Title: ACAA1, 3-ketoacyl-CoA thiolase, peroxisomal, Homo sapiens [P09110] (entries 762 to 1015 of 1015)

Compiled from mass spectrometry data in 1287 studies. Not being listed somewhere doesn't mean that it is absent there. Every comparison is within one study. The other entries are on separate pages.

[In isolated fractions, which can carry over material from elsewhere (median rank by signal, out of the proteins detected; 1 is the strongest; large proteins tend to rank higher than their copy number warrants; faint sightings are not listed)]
- HAP1 cells, mitochondria: no. 650 of 2700 (1 study)
- Huh7 cells, cytoplasm: no. 950 of 5700 (1 study)
- virions (Zaire ebolavirus with Homo sapiens): no. 760 of 3300 (1 study)
- HEK293T cells, mitochondria: no. 700 of 2800 (2 studies, 620 to 780)
- engineered vascular tissue, soluble extract: no. 1200 of 8100 (1 study)
- K562 cells, mitochondria insoluble fraction: no. 700 of 2700 (1 study)
- MDA-MB-231 cells, membranes: no. 900 of 4300 (1 study)
- blood plasma, depleted of abundant proteins: no. 860 of 3500 (2 studies, 380 to 1300)
- PNT2 cells, membranes: no. 790 of 3000 (1 study)
- naive pluripotent stem cells, chromatin: no. 1100 of 5600 (1 study)
- fibroblasts, mitochondria-enriched membranes: no. 850 of 3100 (1 study)
- foreskin fibroblasts, cytoplasm: no. 1200 of 5900 (1 study)
- HEK293T cells, microsomes: no. 1300 of 6400 (1 study)
- U2OS cells, mitochondria-enriched membranes: no. 1000 of 3900 (1 study)
- K562 cells, lysosomal insoluble fraction: no. 990 of 3600 (1 study)
- MDA-MB-231 cells, nucleus: no. 1100 of 4600 (1 study)
- HCT116 cells, membranes: no. 1000 of 3800 (1 study)
- iPSC-derived cortical neurons, insoluble fraction: no. 960 of 3200 (1 study)
- fibroblasts, organelles: no. 1500 of 6700 (1 study)
- spinal cord, synaptoneurosomes: no. 1300 of 5500 (1 study)
- angular gyrus, Sarkosyl-soluble fraction: no. 1200 of 4000 (1 study)
- NB-EBC1 cells, plasma membrane: no. 1300 of 5000 (1 study)
- fibroblasts, organelles (Homo sapiens with Murine respirovirus): no. 1600 of 6700 (1 study)
- IMR-90 cells, insoluble fraction: no. 1700 of 7300 (1 study)
- A549 cells, early endosomes (Homo sapiens with Influenza A virus): no. 2200 of 7400 (1 study)

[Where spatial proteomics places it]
- peroxisome: Flp-In 293 cells, MRC-5 cells, fibroblasts, U2OS cells, liver, HEK293 cells, SGBS adipocytes, THP-1 cells, iNeurons, iPSC-CMs, CFBE41o- cells

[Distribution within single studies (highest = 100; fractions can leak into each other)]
- SK-BR-3 cells 100, LCC2 cells 19, HCC70 cells 18, HCC1954 cells 16, down to BT-549 cells 13
- hepatocytes 100, Kupffer cells 16, hepatic stellate cells 3, liver sinusoidal endothelial cells 1
- foreskin fibroblasts 100, induced pluripotent stem cells 40, embryoid bodies 32
- HT-29 cells 100, RKO cells 33, induced pluripotent stem cells 22
- foreskin fibroblasts 100, embryonic stem cells 70, embryoid bodies 55
- MCF7 cells 100, BT-20 cells 97, MDA-MB-415 cells 96, T47D cells 20, down to HCC1937 cells 9
- HL-60 cells 100, ME-1 cells 82, SKM-1 cells 76, Kasumi-1 cells 67, down to UT-7 cells 11
- G-361 cells 100, SK-MEL-3 cells 96, A375 cells 35, RPMI-7951 cells 34, down to SK-MEL-1 cells 19
- Kasumi-10 cells 100, PEER cells 86, MOLT-16 cells 83, MOLT-17 cells 82, down to HPB-ALL cells 35
- SU.86.86 cells 100, KYSE-270 cells 31, COR-L24 cells 25, TT cells 25
- foreskin fibroblasts 100, 2102Ep cells 33, embryonic stem cells 2
- SK-BR-3 cells membranes 100, Caco-2 cells membranes 39, PNT2 cells membranes 15
- NUGC cells 100, MKN cells 75, HFE cells 11
- HUVEC 100, iPSC-derived endothelial cells 78, induced pluripotent stem cells 28
- fractions of trophectoderm stem cells: nanovesicles 100, whole 45, extracellular vesicles 10
- Jurkat cells 100, CAL-33 cells 44, HEK293T cells 38, SK-N-AS cells 21
- adipocytes 100, white adipose tissue 59, stromal vascular fraction 36
- HuH-6 cells 100, Huh7 cells 77, HuH-1 cells 55, HepG2 cells 50, down to PH5CH hepatocytes 5
- MCF7 cells 100, NCI-H1975 cells 86, Jurkat cells 69, SK-MEL-2 cells 67, down to SK-MEL-147 cells 28
- HPAC cells 100, AsPC-1 cells 88, PANC-1 cells 35, Panc 10.05 cells 24, down to MIA PaCa-2 cells 16
- Huh-6 cells 100, Huh7 cells 76, HuH-1 cells 55, HepG2 cells 50, down to PH5CM-LTb1 cells 4
- NIH:OVCAR-3 cells 100, IGROV1 cells 82, OVSAHO cells 81, CaOV3 cells 80, down to A2780 cells 27
- gastric tumor tissue 100, gastric tumor tissue immune cells 20, gastric tumor stroma 15
- MCF10A cells 100, MDA-MB-231 cells 63, BT-549 cells 46
- fractions of HEK293T cells: REEP5-positive ER membrane vesicles 100, microsomes 37, whole 12
- fractions of HEK293T cells: SEC61b-positive ER membrane vesicles 100, microsomes 47, whole 18
- fractions of MDA-MB-231 cells: motile vesicles 100, blebbisomes 49, large extracellular vesicles 20, small extracellular vesicles 6

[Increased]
- human 1BR3-hTERT immortalized fibroblasts | 6 Gy irradiation (48 h) vs untreated, in PBRM1 knockout cells | 1.6-fold (n=2)
- human 22Rv1 prostate cancer cells vs human RWPE-1 benign prostate epithelial cells | 22Rv1 prostate cancer cells vs benign RWPE-1 cells, both in MEM | 4-fold (n=3)
- human ASC/TERT1 adipose-derived mesenchymal stem cells carrying a control shRNA vector | osteogenic induction for 14 days vs growth medium (day 0), control shRNA cells | 1.5-fold (n=3)
- primary B cells isolated from human peripheral blood and cultured | EBV infection (14 days) vs uninfected | 1.4-fold (n=3)
- primary B cells isolated from human peripheral blood and cultured | EBV infection (28 days) vs uninfected | 1.6-fold (n=3)
- high-abundance-protein-depleted serum from adult humans | COVID-19 patients vs healthy controls | 1.5-fold (n=7)
- human bone marrow-derived mesenchymal stromal cells expanded in culture | adipogenic differentiation (14 days) vs undifferentiated | 1.9-fold (n=5)
- surgically resected breast tissue from patients with triple-negative breast cancer | triple-negative breast tumor vs matched adjacent non-tumor tissue | 2.1-fold (n=9)
- human cerebral organoids derived from stem cells | day 120 vs day 0 of differentiation | 1.3-fold (n=4)
- 10-week cortical organoids differentiated from human induced pluripotent stem cells vs human induced pluripotent stem cells (UCLiOO017-A-1 line) | cortical organoids (IDMA medium) vs undifferentiated iPSCs | 3.3-fold (n=3)
- 10-week cortical organoids differentiated from human induced pluripotent stem cells vs human induced pluripotent stem cells (UCLiOO017-A-1 line) | cortical organoids (BrainPhys medium) vs undifferentiated iPSCs | 4.7-fold (n=3)
- cultured human cells | STM METTL3 inhibitor vs DMSO | 1.4-fold (n=4)
- human neocortex-derived neuroepithelial stem cell cultures | 30 days of differentiation vs undifferentiated stem cells | 2.2-fold (n=3)
- human neocortex-derived neuroepithelial stem cell cultures | 60 days of differentiation vs undifferentiated stem cells | 2.1-fold (n=3)
- human neocortex-derived neuroepithelial stem cell cultures | 90 days of differentiation vs undifferentiated stem cells | 2.1-fold (n=3)
- human neocortex-derived neuroepithelial stem cell cultures | 120 days of differentiation vs undifferentiated stem cells | 2.2-fold (n=2)
- adipocytes differentiated in culture from stromal vascular fraction cells of human subcutaneous adipose tissue | rosiglitazone vs solvent control | 5.6-fold (n=7)
- embryoid bodies differentiated from human HS980 embryonic stem cells vs human HS980 embryonic stem cells | embryoid body differentiation vs undifferentiated stem cells | 1.4-fold (n=3)
- pan-cytokeratin-positive keratinocytes laser-microdissected from FFPE skin biopsies of people | toxic epidermal necrolysis vs healthy skin | 1.6-fold (n=5)
- human EW-7 Ewing sarcoma cells with doxycycline-inducible EWSR1-FLI1 shRNA | doxycycline-induced EWSR1-FLI1 knockdown vs untreated | 1.6-fold (n=3)
- microdissected parenchymal regions of pancreas from pancreatic ductal adenocarcinoma patients | neoplastic parenchyma vs histologically healthy acinar parenchyma | 1.6-fold (n=9)
- human gingival fibroblasts cultured in vitro | HSV-1 infection 48 h vs 0 h | 1.5-fold (n=3)
- human gingival fibroblasts cultured in vitro | HSV-1 infection 72 h vs 0 h | 1.6-fold (n=3)
- human GSC456 glioblastoma stem cells | YRDC knockdown vs control knockdown, both in high threonine medium | 1.3-fold (n=4)
- human HCC827 lung adenocarcinoma cells | gefitinib-resistant HCC827/GR vs parental HCC827 | 2.7-fold (n=3)
- human HCT116 colorectal cancer cells | CSC-enriched spheroids in serum-free 3D culture vs adherent parental cells in serum-containing medium | 2.2-fold (n=3)
- human HEK293T cells | MG132 vs DMSO in cysteine-free medium | 1.7-fold (n=4)
- human induced pluripotent stem cells undergoing hepatogenic differentiation | day 12 of hepatogenic differentiation vs day 0 undifferentiated | 14-fold (n=4)
- human induced pluripotent stem cells undergoing hepatogenic differentiation | day 12 of HC3X differentiation vs day 0 undifferentiated | 25-fold (n=4)
- human induced pluripotent stem cells undergoing hepatogenic differentiation | day 20 of HC3X differentiation vs day 0 undifferentiated | 36-fold (n=4)
- 3D spheroids of primary human hepatocytes | elafibranor (5x Cmax, 7 days) vs DMSO vehicle | 1.6-fold (n=5)
- human HL-60 acute myeloid leukemia cells | venetoclax-azacitidine resistant subline vs parental | 1.5-fold (n=4)
- human HMC3 microglial cells | Torin2 (24 h) vs DMSO | 1.5-fold (n=3)
- human HT-1080 cells | PSTK knockout vs wild type | 2.2-fold (n=5)
- human HT-1080 cells | PSTK knockout vs wild type, both treated with BSO | 2-fold (n=5)
- human hTERT RPE-1 retinal pigment epithelial cells | ionizing radiation-induced senescence vs proliferating cells | 2.6-fold (n=4)
- human Huh7 hepatoma cells | MERS-CoV infection (24 h) vs mock | 1.4-fold (n=3)
- NP-40-insoluble fraction of human IMR90 lung fibroblasts | replicative senescent vs proliferative | 1.6-fold (n=4)
- NP-40-insoluble fraction of human IMR90 lung fibroblasts | replicative senescent vs proliferative, both ATP-supplemented | 1.6-fold (n=4)
- NP-40-soluble fraction of human IMR90 lung fibroblasts | replicative senescent vs proliferative | 1.9-fold (n=4)
- NP-40-soluble fraction of human IMR90 lung fibroblasts | replicative senescent vs proliferative, both ATP-supplemented | 1.9-fold (n=4)
- total lysate of human IMR90 lung fibroblasts | replicative senescent vs proliferative | 1.6-fold (n=4)
- proliferative early-passage human IMR90 lung fibroblasts | Inflachromene (5 days) vs untreated | 1.9-fold (n=3)
- proliferative early-passage human IMR90 lung fibroblasts | serum starvation (0.01% FBS, 1 day) vs complete medium | 1.7-fold (n=3)
- induced hepatocytes differentiated from human iPSCs in culture vs human induced pluripotent stem cells | induced hepatocytes vs iPSCs, both control | 14-fold (n=5)
- human hiPSC-derived Ngn2-induced neurons vs human hiPSCs | Ngn2-induced neurons (18 days) vs hiPSCs | 3.1-fold (n=2)
- H9 human embryonic stem cells differentiating into induced neurons by NGN2 induction | day 2 vs day 0 of neuronal differentiation | 2-fold (n=2)
- H9 human embryonic stem cells differentiating into induced neurons by NGN2 induction | day 4 vs day 0 of neuronal differentiation | 1.4-fold (n=2)
- H9 human embryonic stem cells differentiating into induced neurons by NGN2 induction | day 8 vs day 0 of neuronal differentiation | 1.5-fold (n=2)
- H9 human embryonic stem cells differentiating into induced neurons by NGN2 induction | day 10 vs day 0 of neuronal differentiation | 1.5-fold (n=2); this study has 2 more such comparisons
- human iPSC-derived NGN2-induced glial-free excitatory neurons (igNeurons) differentiated from iPSCs | day 21 vs day 15 of differentiation | 1.6-fold (n=3)
- human iPSC-derived NGN2-induced glial-free excitatory neurons (igNeurons) differentiated from iPSCs | day 40 neurons vs undifferentiated iPSCs | 2.9-fold (n=3)
- human H9 embryonic stem cell-derived induced neurons at day 20 of differentiation | ATG12 knockout vs wild type | 1.6-fold (n=4)
- infrarenal abdominal aorta tissue from human adults | aneurysm tissue without thrombus vs control aorta | 1.8-fold (n=5)
- laser-microdissected inner epidermis (excluding stratum corneum) of human skin biopsies | lesional vs non-lesional skin of psoriasis patients | 1.7-fold (n=8)
- laser-microdissected inner epidermis (excluding stratum corneum) of human skin biopsies | lesional psoriasis skin vs healthy control skin | 1.7-fold (n=8)
- human iPSC-derived cardiomyocytes | day 60 vs day 5 of maturation, wild type | 4.9-fold (n=3)
- human iPSC-derived cardiomyocytes | day 60 vs day 5 of maturation, cTnC D65A mutant | 4-fold (n=3)
- human iPSC-derived endothelial cells vs human induced pluripotent stem cells | iPSC-derived endothelial cells (day 21) vs undifferentiated iPSCs | 2.9-fold (n=3)
- human induced pluripotent stem cells differentiated into keratinocytes in culture | day 17 of differentiation vs day 0 | 3.8-fold (n=5)
- human KOLF2.1J iPSCs differentiated into neurons in culture | day 3 of neuronal differentiation vs undifferentiated iPSCs | 1.8-fold (n=5)
- human KOLF2.1J iPSCs differentiated into neurons in culture | day 21 of neuronal differentiation vs undifferentiated iPSCs | 1.6-fold (n=5)
- human KOLF2.1J iPSCs differentiated into neurons in culture | day 28 of neuronal differentiation vs undifferentiated iPSCs | 1.6-fold (n=5)
- human NGN3-inducible iPSC-derived neurons (NGN3m line) differentiated in culture | day 3 vs day 0 of doxycycline-induced NGN3 differentiation | 2.5-fold (n=3)
- human NGN3-inducible iPSC-derived neurons (NGN3m line) differentiated in culture | day 5 vs day 0 of doxycycline-induced NGN3 differentiation | 3.8-fold (n=3)
- human Ff-I01 iPSCs differentiated into hepatocyte-like cells in 2D culture | day 11 of differentiation vs day 0 iPSCs | 3.4-fold (n=3)
- human Ff-I01 iPSCs differentiated into hepatocyte-like cells in 2D culture | day 13 of differentiation vs day 0 iPSCs | 20-fold (n=3)
- human Ff-I01 iPSCs differentiated into hepatocyte-like cells in 2D culture | day 17 of differentiation vs day 0 iPSCs | 78-fold (n=2)
- human Ff-I01 iPSCs differentiated into hepatocyte-like cells in 2D culture | day 21 of differentiation vs day 0 iPSCs | 80-fold (n=3)
- human jejunal enteroids derived from adult stem cells | apical-out suspension culture vs Matrigel culture, both in differentiation medium for 6 days | 2.2-fold (n=4)
- lysosomes isolated by Lyso-IP from human K562 CRISPRi cells (total lysosomal extract) | ATP6V1E1 knockdown vs non-targeting control | 1.8-fold (n=3)
- immortalized human KM155C25 skeletal muscle satellite cells | differentiation day 3 (72 h) vs proliferating myoblasts (day -1) | 1.4-fold (n=3)
- immortalized human KM155C25 skeletal muscle satellite cells | differentiation day 4 (96 h) vs proliferating myoblasts (day -1) | 1.5-fold (n=3)
- fresh-frozen tumour tissue from patients with liver or bile duct cancers | hepatocellular carcinoma vs intrahepatic cholangiocarcinoma on normal liver | 4.3-fold (n=6)
- human LNCaP prostate cancer cells vs human RWPE-1 benign prostate epithelial cells | LNCaP prostate cancer cells vs benign RWPE-1 cells, both in MEM | 6.4-fold (n=3)
- human LNCaP cells grown in charcoal-stripped serum medium | 10 nM R1881 vs ethanol vehicle | 2.3-fold (n=3)
- human LNCaP cells | compound T (48 h) vs DMSO | 1.8-fold (n=3)
- human LUHMES cells differentiated towards neurons in culture | day 15 of differentiation vs day 0, wild type | 2.2-fold (n=3)
- human MCF-7 breast cancer cells FACS-sorted from 3D spheroids | co-culture with neural progenitor cells vs spheroids alone | 1.4-fold (n=4)
- human MCF7 breast cancer cells | STARD7 shRNA knockdown vs control shRNA | 1.7-fold (n=3)
- human MCF7 breast cancer cells | long-term estrogen deprivation vs parental regular medium | 1.5-fold (n=3)
- human MDA-MB-231 breast cancer cells | palbociclib (7 days) vs DMSO, in serum-containing medium | 2.7-fold (n=2)
- human MDA-MB-231 breast cancer cells | palbociclib (7 days) vs DMSO, serum-free medium for the last 24 h | 2.6-fold (n=3)
- human MDA-MB-231 triple-negative breast cancer cells | radioresistant vs parental (radiosensitive) | 1.8-fold (n=3)
- human MOLM-14 acute myeloid leukemia cells | 100 nM crenolanib vs DMSO control | 1.4-fold (n=3)
- human MOLM-14 acute myeloid leukemia cells | crenolanib plus HPI-1 combination vs DMSO control | 1.4-fold (n=3)
- in vitro polarized macrophages derived from blood monocytes of healthy donors | M1 polarization (LPS + IFN-gamma) vs M2 polarization (IL-4 + IL-13) | 1.6-fold (n=3)
- monocyte-derived myeloid cells from healthy human blood donors | CAF-induced MDSC vs immature dendritic cells | 2.2-fold (n=3)
- human NCI-H510 small cell lung cancer cells with doxycycline-inducible ONECUT2 | ONECUT2 induction with doxycycline vs uninduced | 1.5-fold (n=4)
- human OCI-Ly18 diffuse large B cell lymphoma cells | DOT1L inhibitor plus EZH2 inhibitor vs DMSO | 1.7-fold (n=4)
- human pancreatic ductal adenocarcinoma cells | sotorasib (5 days) vs DMSO | 1.5-fold (n=3)
- pancreatic cells differentiated in vitro from human embryonic stem cell line HUES8 | day 59 duct-like organoids vs day 13 pancreatic progenitors | 2.1-fold (n=3)
- human PaTu-8902 pancreatic cancer cells | 500 nM brequinar (7 days) vs DMSO | 1.8-fold (n=3)
- human PaTu-8902 pancreatic cancer cells | 5 uM brequinar (7 days) vs DMSO | 2.3-fold (n=3)
- human PaTu-8988T pancreatic cancer cells | 5 uM brequinar (24 h) vs DMSO | 1.4-fold (n=3)
- human PC3 prostate cancer cells vs human RWPE-1 benign prostate epithelial cells | PC3 prostate cancer cells vs benign RWPE-1 cells, both in MEM | 2.9-fold (n=3)
- human ReNcell neural stem cells differentiated into neurons | day 3 vs day 0 of neuronal induction, 2D culture | 1.6-fold (n=2)
- human ReNcell neural stem cells differentiated into neurons | day 8 vs day 0 of neuronal induction, 2D culture | 2.7-fold (n=2)
- human ReNcell neural stem cells differentiated into neurons | day 18 vs day 0 of neuronal induction, 2D culture | 3.8-fold (n=2)
- human ReNcell neural stem cells differentiated into neurons | day 3 vs day 0 of neuronal induction, 3D culture | 1.7-fold (n=2); this study has 2 more such comparisons
- human RPE1 cells arrested in G1 with palbociclib | palbociclib 6 days vs 2 days | 1.7-fold (n=3)
- human RPE1 cells arrested in G1 with palbociclib | palbociclib alone (enlarged) vs palbociclib plus Torin1 for 6 days | 1.4-fold (n=3)
- in vitro differentiated human SGBS adipocytes | rosiglitazone vs DMSO (8 days) | 1.9-fold (n=3)
- in vitro differentiated human SGBS adipocytes | 10 µM TBBPS vs DMSO (8 days) | 1.6-fold (n=4)
- human SH-SY5Y neuroblastoma cells | retinoic acid (7 days) vs vehicle | 1.9-fold (n=3)
- human SH-SY5Y neuroblastoma cells | differentiated vs undifferentiated, wild type | 1.6-fold (n=3)
- human SH-SY5Y neuroblastoma cells | FT671 vs DMSO, undifferentiated | 2.1-fold (n=3)
- human SH-SY5Y neuroblastoma cells | differentiation for 10 days vs undifferentiated, wild type | 2.4-fold (n=3)
- vastus lateralis skeletal muscle of adult men | long-term endurance training vs untrained, in men | 1.3-fold (n=9)
- full-thickness skin biopsies from leg wounds of healthy older adults | 2 days after wounding vs 1 day after wounding | 1.4-fold (n=14)
- human SUM159 breast cancer cells | MZ1-resistant vs parental | 1.6-fold (n=4)
- human SW620 colorectal cancer cells | oxaliplatin vs untreated, both with OGT knockdown | 1.6-fold (n=3)
- laser-microdissected grey matter of temporal cortex from human post-mortem brain | semantic dementia vs non-demented controls | 1.8-fold (n=22)
- post-mortem middle temporal lobe grey matter from human donors | early-onset Alzheimer's disease vs age-matched cognitively unimpaired younger controls | 1.9-fold (n=11)
- post-mortem middle temporal lobe grey matter from human donors | late-onset Alzheimer's disease vs age-matched cognitively unimpaired older controls | 1.5-fold (n=31)
- PMA-differentiated human THP-1 macrophages | MVA infection (12 h) vs mock-infected (12 h) | 1.4-fold (n=2)
- PMA-differentiated human THP-1 macrophages vs human THP-1 cells | PMA-differentiated M0 macrophages vs undifferentiated THP-1 monocytes | 4.8-fold (n=3)
- human naive pluripotent stem cells differentiated in 2D culture toward trophectoderm | 2% DMSO vs N2B27 medium without DMSO | 1.9-fold
- human WaGa Merkel cell carcinoma cells | TA shRNA knockdown vs no knockdown, both with doxycycline for 9 days | 1.5-fold (n=3)
- human WaGa Merkel cell carcinoma cells | TA shRNA knockdown vs wild type (10 days) | 1.8-fold (n=3)
- human WI-38 fibroblast cells | aging vs control | 2.5-fold

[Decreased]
- human BT-549 breast cancer cells vs human MCF-10A breast epithelial cells | BT-549 triple-negative breast cancer cells vs non-tumorigenic MCF-10A cells | 2.1-fold (n=9)
- human HEK293 cells | SDHA knockout vs control | 1.5-fold (n=3)
- human HEK293T cells | chronic heat stress 39 °C for 1 day vs 37 °C, wild type | 1.6-fold (n=3)
- lysosomes purified from human HEK293T cells | LYSET knockout vs wild type | 2.4-fold (n=3)
- differentiated human HepaRG hepatocyte-like cells | high-dose deoxynivalenol vs DMSO vehicle | 1.8-fold (n=4)
- hepatic progenitor cells (day 9 of differentiation) derived from human embryonic stem cells | HNF4A DNA-binding domain deletion vs wild type, at day 9 | 5.4-fold (n=4)
- immature hepatocytes (day 16 of differentiation) derived from human embryonic stem cells | HNF4A DNA-binding domain deletion vs wild type, at day 16 | 7.7-fold (n=4)
- 3D spheroids of primary human hepatocytes | two weeks vs one week in culture, untreated | 1.6-fold (n=3)
- ileal biopsies from patients with Crohn's disease | ulcer edge vs paired non-involved tissue | 1.8-fold (n=8)
- human imBMEP-A immortalized bone marrow erythroid progenitor cells | day 7 vs day 0 of differentiation | 2.8-fold (n=8)
- human induced pluripotent stem cells 201B7 vs human dermal fibroblasts HDF1388 in culture | iPSC 201B7 vs parental dermal fibroblasts | 3.2-fold (n=3)
- intestinal biopsies (ileum or colon) from newly diagnosed, treatment-naive patients and healthy controls | Crohn's disease vs healthy control | 4.2-fold (n=67)
- human Ff-I01 iPSCs differentiated into hepatocyte-like cells in 2D culture | day 4 of differentiation vs day 0 iPSCs | 1.4-fold (n=2)
- human K029A melanoma cells | chronic BRAF-inhibitor resistant vs parental, both DMSO-treated | 2.5-fold (n=3)
- adjacent non-tumour kidney tissue from patients with chromophobe renal cell carcinoma | chromophobe renal cell carcinoma tumour vs adjacent healthy kidney tissue | 12-fold (n=10)
- kidney organoids differentiated from human induced pluripotent stem cells | day 34 vs day 22 of differentiation | 2.6-fold (n=3)
- liver tissue from patients with hepatocellular carcinoma | hepatocellular carcinoma tumor vs adjacent non-tumor tissue | 3.6-fold (n=124)
- liver tissue of hepatocellular carcinoma patients | hepatocellular carcinoma tumor vs matched adjacent non-tumor tissue | 3.5-fold (n=8)
- formalin-fixed paraffin-embedded liver tissue from patients with hepatocellular carcinoma | lymphocyte-rich hepatocellular carcinoma vs adjacent normal tissue | 2.1-fold (n=13)
- RIPA-soluble protein fraction of human liver tissue | severe alcohol-related hepatitis vs healthy liver | 3.7-fold (n=11)
- RIPA-insoluble protein fraction of human liver tissue | severe alcohol-related hepatitis vs healthy liver | 4.2-fold (n=11)
- RIPA-insoluble protein fraction of human liver tissue | severe alcohol-related hepatitis vs alcohol-related cirrhosis | 1.8-fold (n=11)
- lung tissue biopsies from adult patients | idiopathic pulmonary fibrosis vs control | 1.6-fold (n=11)
- lung tissue of non-small cell lung cancer patients | lung tumor vs normal tumor-adjacent tissue | 2-fold (n=25)
- early-stage non-small cell lung cancer tumours | large cell neuroendocrine carcinoma vs adenocarcinoma | 1.4-fold (n=10)
- human MDA-MB-231 breast cancer cells vs human MCF-10A breast epithelial cells | MDA-MB-231 triple-negative breast cancer cells vs non-tumorigenic MCF-10A cells | 1.6-fold (n=9)
- WHO grade I meningioma tumour tissue from patients | formalin-fixed paraffin-embedded vs fresh frozen preservation | 1.8-fold (n=8)
- human PSN1 pancreatic cancer cells | JNJ-64619178 plus indisulam (96 h) vs DMSO | 1.6-fold (n=8)
- sonicate fluid from arthroplasty components removed at revision surgery from people | periprosthetic joint infection vs non-infectious arthroplasty failure | 1.7-fold (n=24)
- culture supernatant of human THP-1 cells | TNF plus cycloheximide (24 h) vs before treatment | 2.9-fold (n=4)
- human THP-1 monocytic cells | 40 nM bis-HTE-dd-cGAMP for 18 h vs untreated | 2.5-fold (n=4)
- human TIG-3 diploid fibroblasts | hTERT and SV40 large/small T immortalization vs parental cells | 1.6-fold (n=4)
- human TIG-3 diploid fibroblast lines | hTERT and SV40 large/small T immortalization vs parental cells | 1.6-fold (n=4)
- human TIG-3 diploid fibroblast lines | cMyc transformation vs hTERT/SV40 immortalized cells | 1.6-fold (n=4)
- human U-2 OS osteosarcoma cells | CPSF6 knockdown vs non-silencing control, both at 37 °C | 1.6-fold (n=4)

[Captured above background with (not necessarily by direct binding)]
- acyl-biotin exchange pull-downs from human HEK293T cells | with hydroxylamine vs without hydroxylamine | 9.8-fold (n=2)
- human HEK293T cells expressing EMC3-mScarlet epitope-tag constructs | ER-tag anti-HA IP vs control-tag IP | 70-fold (n=3)
- anti-HA pull-downs from human HepG2-NTCP cells transfected with empty vector or HA-tagged hepatitis B virus core protein | HBc-HA pull-down vs empty vector control pull-down | 2.6-fold (n=3)
- anti-FLAG pull-downs from human MDA-MB-231 cells | Flag-UBL3 pull-down vs Flag empty vector | quantified only in Flag-UBL3 (n=3)

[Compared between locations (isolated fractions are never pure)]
- Homo sapiens | embryonal carcinoma cells vs foreskin fibroblasts | 2.8-fold lower (n=3)
- Homo sapiens A549 cells | late vs early endosomes, infected without amphotericin B | 1.9-fold lower (n=3)
- Homo sapiens | primary adipocytes vs stromal vascular fraction | 2.8-fold higher (n=7)
- Homo sapiens | blood outgrowth endothelial cells vs umbilical vein endothelial cells, both untreated | 1.6-fold higher (n=3)
- extracellular vesicles isolated by density gradient from postmortem brain tissue of individuals with Alzheimer's disease | density fraction 7 (mitochondria-enriched EVs) vs fraction 4 (endo-lysosomal-enriched EVs) | 3.4-fold higher (n=8)
- extracellular vesicles isolated by density gradient from postmortem brain tissue of individuals with Alzheimer's disease | density fraction 8 vs fraction 1 | 4.5-fold higher (n=5)
- Homo sapiens CD4+ T cells | membrane/organelle fraction vs cytosol, resting cells | 6.2-fold higher (n=3)
- conditioned medium of human DiFi colorectal cancer cells | exomeres vs extracellular vesicle pellet, 3D culture | quantified only in EV pellet 3D (n=3)
- conditioned medium of human DiFi colorectal cancer cells | supermeres vs extracellular vesicle pellet, 3D culture | quantified only in EV pellet 3D (n=3)
- Homo sapiens | embryonic stem cells vs foreskin fibroblasts | 46-fold lower (n=3)
- Homo sapiens | fibroblasts vs iPSCs | 2.4-fold higher (n=3)
- Homo sapiens | foreskin fibroblasts vs H9 embryonic stem cells | 1.4-fold higher (n=3)
- Homo sapiens | foreskin fibroblasts vs HS980 embryonic stem cells | 1.5-fold higher (n=3)
- Homo sapiens foreskin fibroblasts | nuclear vs cytoplasmic fraction, mock-infected | 7.7-fold lower (n=3)
- Homo sapiens | tumor cell regions vs cancer-associated fibroblast regions | 6.6-fold higher (n=3)
- Homo sapiens HEK293F cells | nuclear fraction vs cytoplasmic fraction | 7.1-fold lower (n=4)
- human HEK293T cells expressing cleavable epitope-tagged REEP5 | microsomes vs cell lysate | 3.2-fold higher (n=3)
- human HEK293T cells expressing cleavable epitope-tagged SEC61b | microsomes vs cell lysate | 2.2-fold higher (n=3)
- Homo sapiens | hepatic stellate cells vs hepatocytes | 23-fold lower (n=3)
- Homo sapiens | HepG2 cells vs PH5CH hepatocytes | 9.2-fold higher (n=3)
- Homo sapiens | HLE cells vs PH5CH hepatocytes | 2.2-fold higher (n=3)
- Homo sapiens | HT-29 cells vs iPSCs | 4.5-fold higher (n=3)
- Homo sapiens | Huh-7 Lunet hepatoma cells vs HEK293 cells | 6-fold higher (n=4)
- Homo sapiens | HUVECs vs iPSCs | 3.5-fold higher (n=3)
- extracellular vesicles from conditioned medium of human Jurkat cells | 100,000 g pellet vs 10,000 g pellet | 3.3-fold lower (n=3)
- Homo sapiens | KURAMOCHI vs OVSAHO cells | quantified only in OVSAHO (n=6)
- Homo sapiens | KURAMOCHI vs NIHOVCAR3 cells | quantified only in NIHOVCAR3 (n=6)
- Homo sapiens | KURAMOCHI vs CAOV3 cells | quantified only in CAOV3 (n=6)
- sorted cells of the IDH1-mutant astrocytoma-derived line LGG275 after growth factor withdrawal | CD44-negative GLAST-negative oligodendrocyte-like cells vs CD44-positive GLAST-positive astrocyte-like cells | 2.6-fold lower (n=3)
- Homo sapiens | liver sinusoidal endothelial cells vs hepatocytes | 92-fold lower (n=3)
- Homo sapiens | MCF-7 vs HEK293 cells | 6.6-fold higher (n=3)
- extracellular vesicles from human MDA-MB-231 breast cancer cells | MoVes vs small EVs | 15-fold higher (n=3)
- human neural stem cells | nucleus vs whole cell input | 1.6-fold lower (n=4)
- human neural stem cells | nucleus vs cytosol | 1.7-fold lower (n=4)
- Homo sapiens | stroma vs tumor epithelium | 2.2-fold lower (n=15)
- Homo sapiens | RKO cells vs iPSCs | 1.5-fold higher (n=3)
- Homo sapiens cell surface | RS4;11 B-ALL cells vs EBV B lymphoblastoid cells | quantified only in EBV B cells (n=3)
- Homo sapiens | SCC-25 cells vs HSC-6 cells | 2-fold lower (n=3)
- Homo sapiens trophectoderm stem cells | extracellular vesicles vs whole cell lysate | 4.3-fold lower (n=6)
- Homo sapiens | visceral vs subcutaneous adipose tissue | 1.8-fold lower (n=32)
- Homo sapiens | whole adipose tissue vs stromal vascular fraction | 1.7-fold higher (n=7)